**Bordetella pertussis BP2703, Putative NAD(P)H nitroreductase**

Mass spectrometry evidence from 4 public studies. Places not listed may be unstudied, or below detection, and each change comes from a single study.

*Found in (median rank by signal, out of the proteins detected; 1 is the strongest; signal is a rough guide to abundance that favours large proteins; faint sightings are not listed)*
- cultured cells: no. 600 of 1500 (3 studies, 350 to 840)

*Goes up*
- hfq deletion vs wild type, both in iron-replete medium — Bordetella pertussis Tohama I cultured in Steiner-Scholte medium — quantified only in hfq mutant iron-replete (n=4)
- hfq deletion vs wild type, both in iron-depleted medium — Bordetella pertussis Tohama I cultured in Steiner-Scholte medium — quantified only in hfq mutant iron-depleted (n=4)
- iron-depleted vs iron-replete medium, hfq mutant — Bordetella pertussis Tohama I cultured in Steiner-Scholte medium — 1.5× (n=4)